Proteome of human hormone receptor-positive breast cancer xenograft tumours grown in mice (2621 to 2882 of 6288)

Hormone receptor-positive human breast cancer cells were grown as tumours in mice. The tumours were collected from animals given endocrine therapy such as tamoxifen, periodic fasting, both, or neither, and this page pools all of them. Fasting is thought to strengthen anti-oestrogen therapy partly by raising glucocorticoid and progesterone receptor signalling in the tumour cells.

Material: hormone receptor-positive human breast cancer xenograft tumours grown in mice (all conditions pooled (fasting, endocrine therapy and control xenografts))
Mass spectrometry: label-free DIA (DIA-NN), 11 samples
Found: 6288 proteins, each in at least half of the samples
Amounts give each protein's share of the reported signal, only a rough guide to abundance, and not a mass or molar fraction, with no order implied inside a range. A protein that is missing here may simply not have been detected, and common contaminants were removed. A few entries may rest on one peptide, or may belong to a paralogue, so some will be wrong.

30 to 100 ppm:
AAMDC – Mth938 domain-containing protein [Q9H7C9]
AAMP – Angio-associated migratory cell protein [Q13685]
ACACA – Acetyl-CoA carboxylase 1 [Q13085]
ACADL – Long-chain specific acyl-CoA dehydrogenase, mitochondrial [P28330]
ACO1 – Cytoplasmic aconitate hydratase [P21399]
ACOX1 – Peroxisomal acyl-coenzyme A oxidase 1 [Q15067]
ACSF3 – Malonate--CoA ligase ACSF3, mitochondrial [Q4G176]
ACSS1 – Acetyl-coenzyme A synthetase 2-like, mitochondrial [Q9NUB1]
ADD1 – Alpha-adducin [P35611]
AIF1 – Allograft inflammatory factor 1 [P55008]
AKR1C4/AKR1C3 – Aldo-keto reductase family 1 member C4 [P17516]
ARHGEF16 – Rho guanine nucleotide exchange factor 16 [Q5VV41]
ARIH1 – E3 ubiquitin-protein ligase ARIH1 [Q9Y4X5]
ATAD1 – Outer mitochondrial transmembrane helix translocase [Q8NBU5]
BCAS1 – Breast carcinoma-amplified sequence 1 [O75363]
BPNT2 – Golgi-resident adenosine 3',5'-bisphosphate 3'-phosphatase [Q9NX62]
CAMK2G/CAMK2D – Calcium/calmodulin-dependent protein kinase type II subunit gamma [Q13555]
CGGBP1 – CGG triplet repeat-binding protein 1 [Q9UFW8]
CKS2 – Cyclin-dependent kinases regulatory subunit 2 [P33552]
CLIP1 – CAP-Gly domain-containing linker protein 1 [P30622]
COASY – Bifunctional coenzyme A synthase [Q13057]
COG8 – Conserved oligomeric Golgi complex subunit 8 [Q96MW5]
DCUN1D1 – DCN1-like protein 1 [Q96GG9]
DES – Desmin [P17661]
DHTKD1 – 2-oxoadipate dehydrogenase complex component E1 [Q96HY7]
DNMT1 – DNA (cytosine-5)-methyltransferase 1 [P26358]
DRG2 – Developmentally-regulated GTP-binding protein 2 [P55039]
EEFSEC – Selenocysteine-specific elongation factor [P57772]
ELAC2 – Zinc phosphodiesterase ELAC protein 2 [Q9BQ52]
EMC4 – ER membrane protein complex subunit 4 [Q5J8M3]
EXOC7 – Exocyst complex component 7 [Q9UPT5]
EXOSC8 – Exosome complex component RRP43 [Q96B26]
FAM114A1 – Protein NOXP20 [Q8IWE2]
FAM3C – Protein FAM3C [Q92520]
FAM83B – Protein FAM83B [Q5T0W9]
FECH – Ferrochelatase, mitochondrial [P22830]
GABPA – GA-binding protein alpha chain [Q06546]
GAPDHS – Glyceraldehyde-3-phosphate dehydrogenase, testis-specific [O14556]
GNG10 – Guanine nucleotide-binding protein G(I)/G(S)/G(O) subunit gamma-10 [P50151]
GNL2 – Nucleolar GTP-binding protein 2 [Q13823]
GTF3C3 – General transcription factor 3C polypeptide 3 [Q9Y5Q9]
GTF3C5 – General transcription factor 3C polypeptide 5 [Q9Y5Q8]
HAX1 – HCLS1-associated protein X-1 [O00165]
HEBP2 – Heme-binding protein 2 [Q9Y5Z4]
HMBS – Porphobilinogen deaminase [P08397]
HMOX2 – Heme oxygenase 2 [P30519]
IFI44L – Interferon-induced protein 44-like [Q53G44]
INPPL1 – Phosphatidylinositol 3,4,5-trisphosphate 5-phosphatase 2 [O15357]
IRF2BPL – Probable E3 ubiquitin-protein ligase IRF2BPL [Q9H1B7]
ISY1 – Pre-mRNA-splicing factor ISY1 homolog [Q9ULR0]
ITGB4 – Integrin beta-4 [P16144]
ITGB5 – Integrin beta-5 [P18084]
ITIH2 – Inter-alpha-trypsin inhibitor heavy chain H2 [P19823]
ITPA – Inosine triphosphate pyrophosphatase [Q9BY32]
KCMF1 – E3 ubiquitin-protein ligase KCMF1 [Q9P0J7]
KCTD12 – BTB/POZ domain-containing protein KCTD12 [Q96CX2]
KLC2 – Kinesin light chain 2 [Q9H0B6]
KPNA1 – Importin subunit alpha-5 [P52294]
MBD3 – Methyl-CpG-binding domain protein 3 [O95983]
METTL1 – tRNA (guanine-N(7)-)-methyltransferase [Q9UBP6]
MPHOSPH8 – M-phase phosphoprotein 8 [Q99549]
MRPL13 – Large ribosomal subunit protein uL13m [Q9BYD1]
MRPL24 – Large ribosomal subunit protein uL24m [Q96A35]
MRPL41 – Large ribosomal subunit protein mL41 [Q8IXM3]
MRPS10 – Small ribosomal subunit protein uS10m [P82664]
MTHFD1L – Monofunctional C1-tetrahydrofolate synthase, mitochondrial [Q6UB35]
MYH4 – Myosin-4 [Q9Y623]
MYO5B – Unconventional myosin-Vb [Q9ULV0]
NAPG – Gamma-soluble NSF attachment protein [Q99747]
NAPRT – Nicotinate phosphoribosyltransferase [Q6XQN6]
NBDY – Negative regulator of P-body association [A0A0U1RRE5]
NCK1 – SH2/SH3 adapter protein NCK1 [P16333]
NFS1 – Cysteine desulfurase [Q9Y697]
NSA2 – Ribosome biogenesis protein NSA2 homolog [O95478]
NUDT4 – Diphosphoinositol polyphosphate phosphohydrolase 2 [Q9NZJ9]
OSBP – Oxysterol-binding protein 1 [P22059]
PARP9 – Protein mono-ADP-ribosyltransferase PARP9 [Q8IXQ6]
PEF1 – Peflin [Q9UBV8]
PIGBOS1 – Protein PIGBOS1 [A0A0B4J2F0]
PIGT – GPI-anchor transamidase component PIGT [Q969N2]
PLD3 – 5'-3' exonuclease PLD3 [Q8IV08]
PLEKHA6 – Pleckstrin homology domain-containing family A member 6 [Q9Y2H5]
PLEKHA7 – Pleckstrin homology domain-containing family A member 7 [Q6IQ23]
POF1B – Protein POF1B [Q8WVV4]
POLD2 – DNA polymerase delta subunit 2 [P49005]
POLR1B – DNA-directed RNA polymerase I subunit RPA2 [Q9H9Y6]
POLR2F – DNA-directed RNA polymerases I, II, and III subunit RPABC2 [P61218]
PPIL4 – Peptidyl-prolyl cis-trans isomerase-like 4 [Q8WUA2]
PPP2R5C/PPP2R5D/PPP2R5E – Serine/threonine-protein phosphatase 2A 56 kDa regulatory subunit gamma isoform [Q13362]
PRKAG1 – 5'-AMP-activated protein kinase subunit gamma-1 [P54619]
PSMG2 – Proteasome assembly chaperone 2 [Q969U7]
PXN – Paxillin [P49023]
QKI – KH domain-containing RNA-binding protein QKI [Q96PU8]
RAB31/RAB22A – Ras-related protein Rab-31 [Q13636]
RANBP9 – Ran-binding protein 9 [Q96S59]
RBM26 – RNA-binding protein 26 [Q5T8P6]
RBM27 – RNA-binding protein 27 [Q9P2N5]
RIC8A – Chaperone Ric-8A [Q9NPQ8]
RIDA – 2-iminobutanoate/2-iminopropanoate deaminase [P52758]
RNF113A – E3 ubiquitin-protein ligase RNF113A [O15541]
RNF2 – E3 ubiquitin-protein ligase RING2 [Q99496]
RPF2 – Ribosome production factor 2 homolog [Q9H7B2]
RPIA – Ribose-5-phosphate isomerase [P49247]
RTF2 – Replication termination factor 2 [Q9BY42]
S100A9 – Protein S100-A9 [P06702]
SAP30 – Histone deacetylase complex subunit SAP30 [O75446]
SAP30BP – SAP30-binding protein [Q9UHR5]
SCPEP1 – Retinoid-inducible serine carboxypeptidase [Q9HB40]
SELENOS – Selenoprotein S [Q9BQE4]
SGPP1 – Sphingosine-1-phosphate phosphatase 1 [Q9BX95]
SH3PXD2B – SH3 and PX domain-containing protein 2B [A1X283]
SHQ1 – Protein SHQ1 homolog [Q6PI26]
SLC2A9 – Solute carrier family 2, facilitated glucose transporter member 9 [Q9NRM0]
SMAP – Small acidic protein [O00193]
SMARCC1 – SWI/SNF complex subunit SMARCC1 [Q92922]
SMYD3 – Histone-lysine N-methyltransferase SMYD3 [Q9H7B4]
SRA1 – Steroid receptor RNA activator 1 [Q9HD15]
STAG2 – Cohesin subunit SA-2 [Q8N3U4]
STAM – Signal transducing adapter molecule 1 [Q92783]
STX10 – Syntaxin-10 [O60499]
SULF2 – Extracellular sulfatase Sulf-2 [Q8IWU5]
SUMF1 – Formylglycine-generating enzyme [Q8NBK3]
SURF1 – Surfeit locus protein 1 [Q15526]
TBL1XR1 – F-box-like/WD repeat-containing protein TBL1XR1 [Q9BZK7]
THOP1 – Thimet oligopeptidase [P52888]
TIMM50 – Mitochondrial import inner membrane translocase subunit TIM50 [Q3ZCQ8]
TPP2 – Tripeptidyl-peptidase 2 [P29144]
TRAPPC1 – Trafficking protein particle complex subunit 1 [Q9Y5R8]
TSG101 – Tumor susceptibility gene 101 protein [Q99816]
TUBGCP5 – Gamma-tubulin complex component 5 [Q96RT8]
UAP1/UAP1L1 – UDP-N-acetylhexosamine pyrophosphorylase [Q16222]
UBA5 – Ubiquitin-like modifier-activating enzyme 5 [Q9GZZ9]
UBE2G2 – Ubiquitin-conjugating enzyme E2 G2 [P60604]
UBR4 – E3 ubiquitin-protein ligase UBR4 [Q5T4S7]
VEZF1 – Vascular endothelial zinc finger 1 [Q14119]
WDR13 – WD repeat-containing protein 13 [Q9H1Z4]
WDR82 – WD repeat-containing protein 82 [Q6UXN9]
WFS1 – Wolframin [O76024]
ZCCHC8 – Zinc finger CCHC domain-containing protein 8 [Q6NZY4]
ZNF428 – Zinc finger protein 428 [Q96B54]

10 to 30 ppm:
A2M – Alpha-2-macroglobulin [P01023]
ACAP2 – Arf-GAP with coiled-coil, ANK repeat and PH domain-containing protein 2 [Q15057]
AK6 – Adenylate kinase isoenzyme 6 [Q9Y3D8]
ANKHD1 – Ankyrin repeat and KH domain-containing protein 1 [Q8IWZ3]
APOL2 – Apolipoprotein L2 [Q9BQE5]
ARL6IP4 – ADP-ribosylation factor-like protein 6-interacting protein 4 [Q66PJ3]
ARMC8 – Armadillo repeat-containing protein 8 [Q8IUR7]
ARMH3 – Armadillo-like helical domain-containing protein 3 [Q5T2E6]
ASPSCR1 – Tether containing UBX domain for GLUT4 [Q9BZE9]
ATP13A1 – Endoplasmic reticulum transmembrane helix translocase [Q9HD20]
BRK1 – Protein BRICK1 [Q8WUW1]
BYSL – Bystin [Q13895]
C1QTNF3 – Complement C1q tumor necrosis factor-related protein 3 [Q9BXJ4]
C8orf82 – UPF0598 protein C8orf82 [Q6P1X6]
CBX8 – Chromobox protein homolog 8 [Q9HC52]
CCDC22 – Coiled-coil domain-containing protein 22 [O60826]
CENPB – Major centromere autoantigen B [P07199]
CERT1 – Ceramide transfer protein [Q9Y5P4]
CPT2 – Carnitine O-palmitoyltransferase 2, mitochondrial [P23786]
CPXM1 – Probable carboxypeptidase X1 [Q96SM3]
CYB5B – Cytochrome b5 type B [O43169]
DCAKD – Dephospho-CoA kinase domain-containing protein [Q8WVC6]
DERL1 – Derlin-1 [Q9BUN8]
DMAP1 – DNA methyltransferase 1-associated protein 1 [Q9NPF5]
DNLZ – DNL-type zinc finger protein [Q5SXM8]
DUSP3 – Dual specificity protein phosphatase 3 [P51452]
EHMT1 – Histone-lysine N-methyltransferase EHMT1 [Q9H9B1]
EIF4EBP1 – Eukaryotic translation initiation factor 4E-binding protein 1 [Q13541]
EXOSC4 – Exosome complex component RRP41 [Q9NPD3]
FAM120C – Constitutive coactivator of PPAR-gamma-like protein 2 [Q9NX05]
FBLN1 – Fibulin-1 [P23142]
FIP1L1 – Pre-mRNA 3'-end-processing factor FIP1 [Q6UN15]
FOXA1 – Hepatocyte nuclear factor 3-alpha [P55317]
FTO – Alpha-ketoglutarate-dependent dioxygenase FTO [Q9C0B1]
FXR2/FMR1 – RNA-binding protein FXR2 [P51116]
GALNT2 – Polypeptide N-acetylgalactosaminyltransferase 2 [Q10471]
GDA – Guanine deaminase [Q9Y2T3]
GGA3/GGA2/GGA1 – ADP-ribosylation factor-binding protein GGA3 [Q9NZ52]
GLA – Alpha-galactosidase A [P06280]
GNAI3 – Guanine nucleotide-binding protein G(i) subunit alpha-3 [P08754]
GPATCH2 – G patch domain-containing protein 2 [Q9NW75]
GRWD1 – Glutamate-rich WD repeat-containing protein 1 [Q9BQ67]
GTF3C1 – General transcription factor 3C polypeptide 1 [Q12789]
HEXA – Beta-hexosaminidase subunit alpha [P06865]
HEXIM1 – Protein HEXIM1 [O94992]
HGH1 – Protein HGH1 homolog [Q9BTY7]
HIBCH – 3-hydroxyisobutyryl-CoA hydrolase, mitochondrial [Q6NVY1]
HK2 – Hexokinase-2 [P52789]
HNRNPLL – Heterogeneous nuclear ribonucleoprotein L-like [Q8WVV9]
IDUA – Alpha-L-iduronidase [P35475]
IFI27 – Interferon alpha-inducible protein 27, mitochondrial [P40305]
IFIT3 – Interferon-induced protein with tetratricopeptide repeats 3 [O14879]
ITGA3 – Integrin alpha-3 [P26006]
KNG1 – Kininogen-1 [P01042]
LANCL1 – Glutathione S-transferase LANCL1 [O43813]
LRATD2 – Protein LRATD2 [Q96KN1]
MAPK13 – Mitogen-activated protein kinase 13 [O15264]
MAVS – Mitochondrial antiviral-signaling protein [Q7Z434]
MECR – Enoyl-[acyl-carrier-protein] reductase, mitochondrial [Q9BV79]
MIA2 – Melanoma inhibitory activity protein 2 [Q96PC5]
MRPL2 – Large ribosomal subunit protein uL2m [Q5T653]
MRPS23 – Small ribosomal subunit protein mS23 [Q9Y3D9]
NCSTN – Nicastrin [Q92542]
NFU1 – NFU1 iron-sulfur cluster scaffold homolog, mitochondrial [Q9UMS0]
NSUN5 – 28S rRNA (cytosine-C(5))-methyltransferase [Q96P11]
NUP214 – Nuclear pore complex protein Nup214 [P35658]
NUP88 – Nuclear pore complex protein Nup88 [Q99567]
OLFML3 – Olfactomedin-like protein 3 [Q9NRN5]
OPA3 – Optic atrophy 3 protein [Q9H6K4]
OXA1L – Mitochondrial inner membrane protein OXA1L [Q15070]
PARVA – Alpha-parvin [Q9NVD7]
PDS5A – Sister chromatid cohesion protein PDS5 homolog A [Q29RF7]
PIEZO1 – Piezo-type mechanosensitive ion channel component 1 [Q92508]
PIH1D1 – PIH1 domain-containing protein 1 [Q9NWS0]
PLBD1 – Phospholipase B-like 1 [Q6P4A8]
PLRG1 – Pleiotropic regulator 1 [O43660]
PPP1R8 – Nuclear inhibitor of protein phosphatase 1 [Q12972]
PUM2 – Pumilio homolog 2 [Q8TB72]
RABAC1 – Prenylated Rab acceptor protein 1 [Q9UI14]
RANBP3 – Ran-binding protein 3 [Q9H6Z4]
REEP4 – Receptor expression-enhancing protein 4 [Q9H6H4]
ROCK2 – Rho-associated protein kinase 2 [O75116]
ROMO1 – Reactive oxygen species modulator 1 [P60602]
RPAP3 – RNA polymerase II-associated protein 3 [Q9H6T3]
RPL36AL – Ribosomal protein eL42-like [Q969Q0]
RPP25 – Ribonuclease P protein subunit p25 [Q9BUL9]
RRAS/RRAS2 – Ras-related protein R-Ras [P10301]
RRP1B – Ribosomal RNA processing protein 1 homolog B [Q14684]
SARS2 – Serine--tRNA ligase, mitochondrial [Q9NP81]
SCD – Stearoyl-CoA desaturase [O00767]
SHC1 – SHC-transforming protein 1 [P29353]
SLK – STE20-like serine/threonine-protein kinase [Q9H2G2]
SNTB2 – Beta-2-syntrophin [Q13425]
SNX4 – Sorting nexin-4 [O95219]
SP100 – Nuclear autoantigen Sp-100 [P23497]
SPTLC2 – Serine palmitoyltransferase 2 [O15270]
STX5 – Syntaxin-5 [Q13190]
STXBP1 – Syntaxin-binding protein 1 [P61764]
SULT2B1 – Sulfotransferase 2B1 [O00204]
SUMO2 – Small ubiquitin-related modifier 2 [P61956]
SUPT6H – Transcription elongation factor SPT6 [Q7KZ85]
TBC1D23 – TBC1 domain family member 23 [Q9NUY8]
TDRKH – Tudor and KH domain-containing protein [Q9Y2W6]
THOC1 – THO complex subunit 1 [Q96FV9]
TJP1 – Tight junction protein 1 [Q07157]
TMED3 – Transmembrane emp24 domain-containing protein 3 [Q9Y3Q3]
TNKS1BP1 – 182 kDa tankyrase-1-binding protein [Q9C0C2]
TRMT1 – tRNA (guanine(26)-N(2))-dimethyltransferase [Q9NXH9]
TRUB1 – Pseudouridylate synthase TRUB1 [Q8WWH5]
UTP4 – U3 small nucleolar RNA-associated protein 4 homolog [Q969X6]
UTRN – Utrophin [P46939]
VCAN – Versican core protein [P13611]
VMA22 – Vacuolar ATPase assembly protein VMA22 [Q96NT0]
VPS51 – Vacuolar protein sorting-associated protein 51 homolog [Q9UID3]
WDR44 – WD repeat-containing protein 44 [Q5JSH3]
WIZ – Protein Wiz [O95785]
ZBTB7A – Zinc finger and BTB domain-containing protein 7A [O95365]
ZC3H4 – Zinc finger CCCH domain-containing protein 4 [Q9UPT8]
ZFP91 – E3 ubiquitin-protein ligase ZFP91 [Q96JP5]
ZNF25/ZNF248 – Zinc finger protein 25 [P17030]
ZNF598 – E3 ubiquitin-protein ligase ZNF598 [Q86UK7]
ZPR1 – Zinc finger protein ZPR1 [O75312]